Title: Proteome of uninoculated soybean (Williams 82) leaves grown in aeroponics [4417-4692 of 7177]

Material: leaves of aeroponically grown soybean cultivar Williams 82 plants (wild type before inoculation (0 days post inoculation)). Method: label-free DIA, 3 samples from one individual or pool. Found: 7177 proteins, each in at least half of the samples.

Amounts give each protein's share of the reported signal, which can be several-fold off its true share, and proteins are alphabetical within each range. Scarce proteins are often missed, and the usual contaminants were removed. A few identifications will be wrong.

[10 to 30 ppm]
id	name
4CL	4-coumarate:CoA ligase
A0A0R0EFW0	Uncharacterized protein
A0A0R0EK76	Alpha-mannosidase
A0A0R0ENA8	DNA helicase
A0A0R0EQE1	TLDc domain-containing protein
A0A0R0F0N8	Uncharacterized protein
A0A0R0F7V7	Protein phosphatase
A0A0R0FXL8	Peroxin-7
A0A0R0GXD3	Protein kinase domain-containing protein
A0A0R0H0I8	Uncharacterized protein
A0A0R0H9A9	non-specific serine/threonine protein kinase
A0A0R0HT24	Eukaryotic translation initiation factor isoform 4E
A0A0R0HXG9	S1 motif domain-containing protein
A0A0R0I0V8	PWWP domain-containing protein
A0A0R0I419	Aminopeptidase P N-terminal domain-containing protein
A0A0R0I715	Tubulin-specific chaperone D C-terminal domain-containing protein
A0A0R0I8A5	C2 domain-containing protein
A0A0R0IHE0	DOD-type homing endonuclease domain-containing protein
A0A0R0IJT6	K Homology domain-containing protein
A0A0R0IKN9	Tr-type G domain-containing protein
A0A0R0IXT8	glutamate dehydrogenase (NADP(+))
A0A0R0K0X2	Pre-mRNA-splicing factor SPF27 homolog
A0A0R0KAJ9	CCZ1/INTU/HSP4 first Longin domain-containing protein
A0A0R0KFL9	3-methyl-2-oxobutanoate dehydrogenase (2-methylpropanoyl-transferring)
A0A0R0LCL9	NmrA-like domain-containing protein
A0A0R0LDS3	NPH3 domain-containing protein
A0A0R0LF09	Phosphoglycerate mutase family protein
A0A0R4J5S7	Uncharacterized protein
A0A368UHK1	RRM domain-containing protein
ALDH2B8	Aldehyde dehydrogenase domain-containing protein
C6T078	60S ribosomal protein L35
C6T4S6	FCP1 homology domain-containing protein
C6T923	MPN domain-containing protein
C6T9S5	RNA-binding protein Luc7-like 2
C6TAB7	UDP-arabinopyranose mutase
C6TK28	Serine/threonine-protein phosphatase
C6TN05	Hypersensitive induced reaction protein 4
CRK20	Cysteine-rich receptor-like protein kinase 29
GLYII-12	Metallo-beta-lactamase domain-containing protein
GLYMA_01G239500	Alpha/beta hydrolase fold-3 domain-containing protein
GLYMA_02G060000	Homeobox domain-containing protein
GLYMA_02G272700	Molybdopterin biosynthesis protein CNX1
GLYMA_03G006700	Cysteine synthase
GLYMA_04G040300	N-hydroxycinnamoyl/benzoyltransferase 3
GLYMA_04G179700	Succinate dehydrogenase subunit 7B, mitochondrial
GLYMA_04G226400	Band 7 domain-containing protein
GLYMA_05G012900	Histone deacetylase domain-containing protein
GLYMA_07G102700	phosphoethanolamine N-methyltransferase
GLYMA_07G165200	Uncharacterized protein
GLYMA_07G239200	Enoyl-CoA hydratase
GLYMA_08G045800	Vacuolar protein 14 C-terminal Fig4-binding domain-containing protein
GLYMA_08G067600	Isochorismatase-like domain-containing protein
GLYMA_08G152800	Leucine rich repeat protein
GLYMA_08G184300	Ribosome assembly factor mrt4
GLYMA_08G197100	Peptidase M20 dimerisation domain-containing protein
GLYMA_08G240800	WRKY domain-containing protein
GLYMA_08G361100	Pirin-like protein
GLYMA_09G071400	Chlorophyll a-b binding protein, chloroplastic
GLYMA_09G156900	Extradiol ring-cleavage dioxygenase class III enzyme subunit B domain-containing protein
GLYMA_09G231000	Autophagy-related protein 3
GLYMA_10G000900	Photosynthetic NDH subunit of subcomplex B 5, chloroplastic
GLYMA_10G001900	SWI/SNF-like complex subunit BAF250 C-terminal domain-containing protein
GLYMA_10G150000	Anaphase-promoting complex subunit 4 WD40 domain-containing protein
GLYMA_10G188100	Actin-related protein 9
GLYMA_10G207400	Uncharacterized protein
GLYMA_10G294300	Uncharacterized protein
GLYMA_11G038700	PPIase cyclophilin-type domain-containing protein
GLYMA_11G199100	RNA helicase
GLYMA_11G250100	Uncharacterized protein
GLYMA_12G017100	Bet v I/Major latex protein domain-containing protein
GLYMA_13G123700	Structural maintenance of chromosomes protein
GLYMA_13G124000	Rho termination factor N-terminal domain-containing protein
GLYMA_14G042000	Enoyl reductase (ER) domain-containing protein
GLYMA_16G013900	alanine transaminase
GLYMA_16G098100	prolyl aminopeptidase
GLYMA_16G200200	Hydroxymethylglutaryl-CoA synthase
GLYMA_17G136100	ATP-dependent Clp protease proteolytic subunit
GLYMA_17G148000	Glutamate dehydrogenase
GLYMA_17G161900	Formamidase
GLYMA_18G024700	Multiple inositol polyphosphate phosphatase 1
GLYMA_18G026000	Clathrin heavy chain
GLYMA_18G038600	pyridoxal kinase
GLYMA_19G218400	NIF system FeS cluster assembly NifU C-terminal domain-containing protein
GLYMA_20G150100	Acireductone dioxygenase
GLYMA_20G192200	Malate dehydrogenase
GLYMA_U008900	Uncharacterized protein
GLYMA_U043500	H15 domain-containing protein
HDT2	C2H2-type domain-containing protein
HGO1	homogentisate 1,2-dioxygenase
I1J7Y4	SEC7 domain-containing protein
I1J8H7	Peroxidase
I1J8X9	NAD(P)H dehydrogenase (quinone)
I1JFT2	Glycosyltransferase
I1JRL7	ER membrane protein complex subunit 2
I1K0C4	AAA+ ATPase domain-containing protein
I1K243	Phosphatidylinositol-specific phospholipase C X domain-containing protein
I1K4M7	MICOS complex subunit MIC60
I1K4U8	Uncharacterized protein
I1KG92	MYB transcription factor
I1KJU3	Methyltransferase domain-containing protein
I1KPM3	beta-ketoacyl-[acyl-carrier-protein] synthase I
I1KZQ2	RRM domain-containing protein
I1LJX8	Ras-related protein Rab11C
I1LRA0	Rieske domain-containing protein
I1LSY9	UspA domain-containing protein
I1M6E7	GBF-interacting protein 1 N-terminal domain-containing protein
I1M6P8	dihydrolipoyllysine-residue succinyltransferase
I1M6V2	SHSP domain-containing protein
I1M8Y6	3'-5' exonuclease domain-containing protein
I1MEP1	GDSL esterase/lipase
I1N0W2	NAD(P)-binding domain-containing protein
I1NAL7	Inosine/uridine-preferring nucleoside hydrolase domain-containing protein
K7KEZ6	Dilute domain-containing protein
K7KQU4	Uncharacterized protein
K7KSY8	Protein WEAK CHLOROPLAST MOVEMENT UNDER BLUE LIGHT 1
LOC100305958	Ribosomal protein L35A
LOC100306288	Peptidase M48 domain-containing protein
LOC100306570	Glutathione peroxidase
LOC100500495	Succinate dehydrogenase assembly factor 2, mitochondrial
LOC100527867	Uncharacterized protein
LOC100775397	Tudor domain-containing protein
LOC100775835	Lipoyl synthase, mitochondrial
LOC100775929	ABC1 atypical kinase-like domain-containing protein
LOC100775954	PB1 domain-containing protein
LOC100776465	Tetratricopeptide SHNi-TPR domain-containing protein
LOC100776763	Clathrin heavy chain
LOC100776780	Glycylpeptide N-tetradecanoyltransferase
LOC100778046	NAB domain-containing protein
LOC100778545	eIF-2B GDP-GTP exchange factor subunit beta
LOC100778551	Pentacotripeptide-repeat region of PRORP domain-containing protein
LOC100778595	RRM domain-containing protein
LOC100778706	Uncharacterized protein
LOC100779030	EIPR1-like beta-propeller domain-containing protein
LOC100779713	Nicalin
LOC100779881	adenylate kinase
LOC100780317	Uncharacterized protein
LOC100780899	Glycosyltransferase subfamily 4-like N-terminal domain-containing protein
LOC100780908	Uncharacterized protein
LOC100781416	peptidylprolyl isomerase
LOC100782080	WPP domain-containing protein
LOC100782279	Serine/threonine-protein phosphatase
LOC100782502	dolichyl-diphosphooligosaccharide--protein glycotransferase
LOC100782614	Plastid transcriptionally active 6
LOC100782933	Uncharacterized protein
LOC100783905	Beta-galactosidase
LOC100784577	Beta-adaptin-like protein
LOC100784963	Late embryogenesis abundant protein LEA-2 subgroup domain-containing protein
LOC100785014	Dynamin-related protein 3A
LOC100785020	phosphoenolpyruvate carboxylase
LOC100785153	TATA element modulatory factor 1 TATA binding domain-containing protein
LOC100785400	Uncharacterized protein
LOC100785470	Xyloglucan endotransglucosylase/hydrolase
LOC100785532	Cellulose synthase-like protein E1
LOC100785901	Calnexin
LOC100786016	La protein 1
LOC100786059	Amidase domain-containing protein
LOC100786561	Cullin family profile domain-containing protein
LOC100787237	Uncharacterized protein
LOC100787962	NECAP PHear domain-containing protein
LOC100787983	glutamate--tRNA ligase
LOC100788998	DEK-C domain-containing protein
LOC100789480	Dolichyl-diphosphooligosaccharide--protein glycosyltransferase subunit 3B
LOC100789713	C3H1-type domain-containing protein
LOC100789920	Glucose-1-phosphate adenylyltransferase
LOC100790414	Uncharacterized protein
LOC100791264	Pectinesterase inhibitor domain-containing protein
LOC100791327	Plus3 domain-containing protein
LOC100791450	HECT-type E3 ubiquitin transferase
LOC100791490	glutamate formimidoyltransferase
LOC100792021	Sister chromatid cohesion protein
LOC100792360	Cytochrome P450
LOC100792384	Uncharacterized protein
LOC100792823	RNA helicase
LOC100793489	SMP-30/Gluconolactonase/LRE-like region domain-containing protein
LOC100794017	Pentacotripeptide-repeat region of PRORP domain-containing protein
LOC100794026	Uncharacterized protein
LOC100794072	Putative gamma-glutamylcyclotransferase
LOC100794600	Alpha-dioxygenase 1
LOC100795105	Importin N-terminal domain-containing protein
LOC100795287	Expp1 protein
LOC100795746	MIF4G domain-containing protein
LOC100795988	Uncharacterized protein
LOC100797229	H15 domain-containing protein
LOC100797323	Photosystem II D1 processing protein PSB27-H2, chloroplastic
LOC100798146	Trigger factor ribosome-binding bacterial domain-containing protein
LOC100798194	Uncharacterized protein
LOC100798786	Uncharacterized protein
LOC100798990	CBM20 domain-containing protein
LOC100799814	L-gulonolactone oxidase
LOC100799815	Alpha/beta hydrolase fold-3 domain-containing protein
LOC100799867	Uncharacterized protein
LOC100799924	Nardilysin-like
LOC100800213	Pre-mRNA-processing factor 19
LOC100800519	FAD-binding PCMH-type domain-containing protein
LOC100800535	Transmembrane 9 superfamily member
LOC100800838	PsbP C-terminal domain-containing protein
LOC100800847	alpha,alpha-trehalose-phosphate synthase (UDP-forming)
LOC100801339	Mitogen-activated protein kinase
LOC100801352	Cell division cycle 5-like protein
LOC100801521	Thylakoid lumenal 17.4 kDa protein, chloroplastic
LOC100801803	Cleavage/polyadenylation specificity factor A subunit C-terminal domain-containing protein
LOC100802953	Iron-sulfur protein NUBPL
LOC100802996	Protein kinase domain-containing protein
LOC100803385	Nucleoporin NSP1-like C-terminal domain-containing protein
LOC100803483	UDP-glucose 4-epimerase
LOC100803619	Peroxidase
LOC100803676	Adenosine deaminase domain-containing protein
LOC100803802	WEB family protein
LOC100803933	C2 and GRAM domain-containing protein
LOC100803949	Mitochondrial proton/calcium exchanger protein
LOC100804340	Vacuolar protein sorting-associated protein 41 homolog
LOC100804519	SET domain-containing protein
LOC100805080	Protein HEAT INTOLERANT 4-like
LOC100805415	FKBP12-interacting protein of 37 kDa
LOC100805496	C2 domain-containing protein
LOC100806737	MACPF domain-containing protein
LOC100806812	Malonyl-CoA:ACP transacylase (MAT) domain-containing protein
LOC100807310	CDK5RAP3-like protein
LOC100807315	Ubiquitin carboxyl-terminal hydrolase
LOC100807329	Serine/threonine-protein phosphatase
LOC100807337	Protein kinase domain-containing protein
LOC100807525	C2 domain-containing protein
LOC100807970	glucose-6-phosphate 1-epimerase
LOC100808051	alpha,alpha-trehalose-phosphate synthase (UDP-forming)
LOC100809001	Rab-GAP TBC domain-containing protein
LOC100809140	Lysosomal beta A mannosidase
LOC100809150	serine--tRNA ligase
LOC100809289	Vacuolar protein sorting-associated protein 35
LOC100809372	GBF-interacting protein 1 N-terminal domain-containing protein
LOC100809877	Mitochondrial proton/calcium exchanger protein
LOC100810278	Eukaryotic translation initiation factor 2A
LOC100810357	hydroxymethylbilane synthase
LOC100811254	Maternal effect embryo arrest 59
LOC100811411	NADP-dependent oxidoreductase domain-containing protein
LOC100811503	DExH-box ATP-dependent RNA helicase DExH14
LOC100812332	cysteine--tRNA ligase
LOC100813025	PDZ domain-containing protein
LOC100813242	Protein kinase domain-containing protein
LOC100813389	SEC7 domain-containing protein
LOC100813394	Protein CHUP1, chloroplastic
LOC100814792	PI31 proteasome regulator N-terminal domain-containing protein
LOC100814978	Actin-related protein 7
LOC100815256	Alkyl transferase
LOC100815364	Deoxyhypusine hydroxylase
LOC100815570	Uncharacterized protein
LOC100815803	Uncharacterized protein
LOC100815810	Peptidase S26 domain-containing protein
LOC100815844	NADPH--cytochrome P450 reductase
LOC100816500	MI domain-containing protein
LOC100816664	ubiquitinyl hydrolase 1
LOC100817254	Arf-GAP domain-containing protein
LOC100817266	Phosphotransferase
LOC100817537	Subtilisin-like protease
LOC100817795	non-specific serine/threonine protein kinase
LOC100817808	Phosphoglycerate mutase-like protein 1
LOC100818051	Expp1 protein
LOC100818074	Agenet domain-containing protein
LOC100818129	DEUBAD domain-containing protein
LOC100818265	MD-2-related lipid-recognition domain-containing protein
LOC100818638	Radical SAM core domain-containing protein
LOC100818758	DUF4057 domain-containing protein
LOC100818973	N-acetyltransferase domain-containing protein
LOC100819012	HECT-type E3 ubiquitin transferase
LOC100819808	Elongation factor Ts, mitochondrial
LOC100819916	Ultraviolet-B receptor UVR8
LOC100819978	Pectin acetylesterase
LOC100820387	Proteasome subunit alpha type
LOC102670183	Uncharacterized protein
LOC547714	2-oxoadipate dioxygenase/decarboxylase
LSM4	U6 snRNA-associated Sm-like protein LSm4
nad2	NADH dehydrogenase subunit 2
ndhF	NAD(P)H-quinone oxidoreductase subunit 5, chloroplastic
PAL3.1	Phenylalanine ammonia-lyase
PPC1	Phosphoenolpyruvate carboxylase
PTP1	Protein-tyrosine-phosphatase PTP1
SDP6	Glycerol-3-phosphate dehydrogenase